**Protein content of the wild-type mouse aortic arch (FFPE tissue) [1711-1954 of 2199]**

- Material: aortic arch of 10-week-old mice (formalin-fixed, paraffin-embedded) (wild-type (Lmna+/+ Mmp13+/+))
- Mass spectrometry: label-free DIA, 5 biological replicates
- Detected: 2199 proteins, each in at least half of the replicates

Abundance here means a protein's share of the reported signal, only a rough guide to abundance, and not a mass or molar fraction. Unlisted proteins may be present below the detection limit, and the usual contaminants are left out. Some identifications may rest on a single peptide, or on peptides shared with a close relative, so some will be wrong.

| Rank | Symbol | Share (ppm) |
| --- | --- | --- |
| 1711 | Tra2b | 31 |
| 1712 | Bclaf3 | 31 |
| 1713 | Stk24 | 31 |
| 1714 | Cbx3 | 31 |
| 1715 | Spag9 | 31 |
| 1716 | Ap3s1 | 31 |
| 1717 | Csnk2b | 30 |
| 1718 | Serpina1e | 30 |
| 1719 | Snx6 | 30 |
| 1720 | Wars1 | 30 |
| 1721 | Nherf2 | 30 |
| 1722 | Gls | 30 |
| 1723 | Ddx6 | 30 |
| 1724 | Lamtor1 | 30 |
| 1725 | Rab5b | 30 |
| 1726 | Thy1 | 30 |
| 1727 | Iars1 | 30 |
| 1728 | Pgm3 | 30 |
| 1729 | Acad10 | 30 |
| 1730 | Pck1 | 30 |
| 1731 | Srpx2 | 30 |
| 1732 | Plxnb2 | 30 |
| 1733 | Emc1 | 30 |
| 1734 | Ppm1a | 30 |
| 1735 | Tecr | 30 |
| 1736 | Gsk3a | 30 |
| 1737 | Gsk3b | 30 |
| 1738 | Hnrnpll | 29 |
| 1739 | Slc25a35 | 29 |
| 1740 | Map6 | 29 |
| 1741 | Nit2 | 29 |
| 1742 | Pdk2 | 29 |
| 1743 | Arhgef2 | 29 |
| 1744 | Cox7a1 | 29 |
| 1745 | Arf6 | 29 |
| 1746 | Erp29 | 29 |
| 1747 | Thbs1 | 29 |
| 1748 | Acsl5 | 29 |
| 1749 | Luc7l | 29 |
| 1750 | Kgd4 | 29 |
| 1751 | Ermp1 | 29 |
| 1752 | Ptgr3 | 29 |
| 1753 | Ppp2r5a | 29 |
| 1754 | Atp6v1e1 | 29 |
| 1755 | Arl8b | 29 |
| 1756 | Srp68 | 29 |
| 1757 | Pdcl3 | 29 |
| 1758 | Nudt21 | 29 |
| 1759 | Macrod1 | 29 |
| 1760 | Cd2ap | 29 |
| 1761 | Ppp2r5e | 29 |
| 1762 | Ndufb7 | 28 |
| 1763 | Ago2 | 28 |
| 1764 | Rnpep | 28 |
| 1765 | Pla2g4a | 28 |
| 1766 | Ilf3 | 28 |
| 1767 | Snrpd1 | 28 |
| 1768 | Pdxdc1 | 28 |
| 1769 | Ddi2 | 28 |
| 1770 | Nmt1 | 28 |
| 1771 | Ssbp1 | 28 |
| 1772 | Myl11 | 28 |
| 1773 | Cdc42ep4 | 28 |
| 1774 | Apoo | 28 |
| 1775 | Smc1a | 28 |
| 1776 | Tsg101 | 28 |
| 1777 | Pitpnb | 28 |
| 1778 | Bckdhb | 28 |
| 1779 | Dbn1 | 28 |
| 1780 | Myom1 | 28 |
| 1781 | Klc1 | 28 |
| 1782 | Naxd | 28 |
| 1783 | Actr1a | 28 |
| 1784 | Mars1 | 28 |
| 1785 | Pycr3 | 28 |
| 1786 | Dab2 | 28 |
| 1787 | Epb41 | 28 |
| 1788 | Rab21 | 28 |
| 1789 | Sh3gl1 | 27 |
| 1790 | Xpnpep1 | 27 |
| 1791 | Sec61g | 27 |
| 1792 | Akr1b8 | 27 |
| 1793 | Troap | 27 |
| 1794 | Copz1 | 27 |
| 1795 | Dnajc3 | 27 |
| 1796 | Rangap1 | 27 |
| 1797 | Tst | 27 |
| 1798 | Stx4 | 27 |
| 1799 | Hacd3 | 27 |
| 1800 | Aprt | 27 |
| 1801 | Bcl2l13 | 27 |
| 1802 | Eif2a | 27 |
| 1803 | Caprin1 | 27 |
| 1804 | Nfib | 27 |
| 1805 | Mapk14 | 27 |
| 1806 | Ddx21 | 26 |
| 1807 | Ide | 26 |
| 1808 | Asap2 | 26 |
| 1809 | Dek | 26 |
| 1810 | Lin7c | 26 |
| 1811 | Acsf3 | 26 |
| 1812 | Sync | 26 |
| 1813 | Gpc6 | 26 |
| 1814 | Acp6 | 26 |
| 1815 | Selenom | 26 |
| 1816 | Tom1 | 26 |
| 1817 | Scarb2 | 26 |
| 1818 | Akap9 | 26 |
| 1819 | Exoc8 | 26 |
| 1820 | Clec11a | 26 |
| 1821 | Scd1 | 26 |
| 1822 | Aifm2 | 26 |
| 1823 | Lima1 | 26 |
| 1824 | Marcks | 26 |
| 1825 | Mat2b | 26 |
| 1826 | Nop56 | 26 |
| 1827 | Ano10 | 26 |
| 1828 | Impdh2 | 26 |
| 1829 | Rap2b | 26 |
| 1830 | Trim47 | 26 |
| 1831 | Cdc5l | 25 |
| 1832 | Hpcal1 | 25 |
| 1833 | Pcyox1l | 25 |
| 1834 | Cfd | 25 |
| 1835 | Ctsa | 25 |
| 1836 | Serpinf1 | 25 |
| 1837 | Ppp2r2a | 25 |
| 1838 | Ilf2 | 25 |
| 1839 | Prkacb | 25 |
| 1840 | Dnaja1 | 25 |
| 1841 | Lzic | 25 |
| 1842 | Hrg | 25 |
| 1843 | Mapre2 | 25 |
| 1844 | Calcoco1 | 25 |
| 1845 | Tcea1 | 25 |
| 1846 | Arhgef17 | 25 |
| 1847 | Cops7a | 25 |
| 1848 | Stat1 | 25 |
| 1849 | Lgals3 | 24 |
| 1850 | Eci2 | 24 |
| 1851 | Sh3glb2 | 24 |
| 1852 | Hmgcs2 | 24 |
| 1853 | Rheb | 24 |
| 1854 | Crkl | 24 |
| 1855 | Cops6 | 24 |
| 1856 | Fnip2 | 24 |
| 1857 | Slc7a5 | 24 |
| 1858 | Dhx15 | 24 |
| 1859 | Lrrc47 | 24 |
| 1860 | Pam | 24 |
| 1861 | Crtap | 24 |
| 1862 | Bzw1 | 24 |
| 1863 | Tnc | 24 |
| 1864 | Tia1/Tial1 | 23 |
| 1865 | Gfm1 | 23 |
| 1866 | Rbbp7 | 23 |
| 1867 | Casq2 | 23 |
| 1868 | Hprt1 | 23 |
| 1869 | Hmgn5 | 23 |
| 1870 | Timm50 | 23 |
| 1871 | Stoml2 | 23 |
| 1872 | Safb | 23 |
| 1873 | Rab8b | 23 |
| 1874 | Tgfb2 | 23 |
| 1875 | Cd109 | 23 |
| 1876 | Ppm1g | 23 |
| 1877 | Ppp3ca | 23 |
| 1878 | Cops2 | 23 |
| 1879 | Htra3 | 23 |
| 1880 | Pdlim2 | 23 |
| 1881 | Slc25a10 | 23 |
| 1882 | Npr1 | 23 |
| 1883 | Bphl | 23 |
| 1884 | Exoc4 | 23 |
| 1885 | Triobp | 23 |
| 1886 | Snrnp200 | 23 |
| 1887 | Arhgef28 | 23 |
| 1888 | Npepl1 | 23 |
| 1889 | Kpna3 | 23 |
| 1890 | Sar1a | 22 |
| 1891 | Tmem14c | 22 |
| 1892 | Slc27a1 | 22 |
| 1893 | Twf2 | 22 |
| 1894 | Ppa2 | 22 |
| 1895 | Sf3b6 | 22 |
| 1896 | Plbd2 | 22 |
| 1897 | Ltbp3 | 22 |
| 1898 | Srprb | 22 |
| 1899 | Arhgdib | 22 |
| 1900 | L3hypdh | 22 |
| 1901 | H6pd | 22 |
| 1902 | Map1lc3a | 22 |
| 1903 | Ccdc3 | 22 |
| 1904 | Camk1 | 22 |
| 1905 | Mtfr1l | 22 |
| 1906 | Hsd17b8 | 22 |
| 1907 | Kiaa1671 | 22 |
| 1908 | Stxbp3 | 22 |
| 1909 | Eif3e | 22 |
| 1910 | Rimoc1 | 22 |
| 1911 | Erlin2 | 22 |
| 1912 | Srsf6 | 22 |
| 1913 | Tpp1 | 22 |
| 1914 | Dhrs1 | 22 |
| 1915 | Atp2a3 | 22 |
| 1916 | Mrc2 | 22 |
| 1917 | Timm44 | 22 |
| 1918 | Ranbp2 | 22 |
| 1919 | Alad | 21 |
| 1920 | Fhl2 | 21 |
| 1921 | Eps15 | 21 |
| 1922 | Scrn2 | 21 |
| 1923 | Cryz | 21 |
| 1924 | Acad8 | 21 |
| 1925 | Ap3b1 | 21 |
| 1926 | Rab34 | 21 |
| 1927 | Ppme1 | 21 |
| 1928 | Dgat1 | 21 |
| 1929 | Slc2a4 | 21 |
| 1930 | Myh7 | 21 |
| 1931 | Pofut2 | 21 |
| 1932 | Ano6 | 21 |
| 1933 | Aldh1l1 | 21 |
| 1934 | Hnrnph2 | 20 |
| 1935 | Sigmar1 | 20 |
| 1936 | Emc4 | 20 |
| 1937 | Cpt1a | 20 |
| 1938 | Igbp1 | 20 |
| 1939 | Arfgap3 | 20 |
| 1940 | Cmas | 20 |
| 1941 | Nek7 | 20 |
| 1942 | Fads3 | 20 |
| 1943 | Wls | 20 |
| 1944 | Sorl1 | 20 |
| 1945 | Dglucy | 20 |
| 1946 | Rgn | 20 |
| 1947 | Apex1 | 20 |
| 1948 | Smarcc2 | 20 |
| 1949 | Gnpda1 | 20 |
| 1950 | Smap1 | 19 |
| 1951 | Col4a4 | 19 |
| 1952 | Pdk1 | 19 |
| 1953 | Eno2 | 19 |
| 1954 | Adss2 | 19 |